Arabidopsis thaliana ARD2 (Acireductone dioxygenase 2)

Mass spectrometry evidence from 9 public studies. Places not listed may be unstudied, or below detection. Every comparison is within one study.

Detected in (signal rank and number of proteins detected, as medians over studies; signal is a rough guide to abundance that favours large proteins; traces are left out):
  seedling	rank 1200 of 5800 (5 studies, 450 to 4200)
  root	rank 1800 of 6100 (2 studies, 1300 to 2400)
  seed	rank 4300 of 7800 (1 study)

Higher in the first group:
  nitrogen starvation vs control with nitrogen, in atg8 nine-gene mutant [Arabidopsis thaliana plants]: 1.6x (n=4)

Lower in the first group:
  10 mM KNO3 vs 1 mM KNO3, in Col-0 wild type [roots of 11-day-old Arabidopsis thaliana seedlings]: 2.1x (n=4)
  carbon starvation vs control with carbon, in atg8 nine-gene mutant [Arabidopsis thaliana plants]: 1.7x (n=4)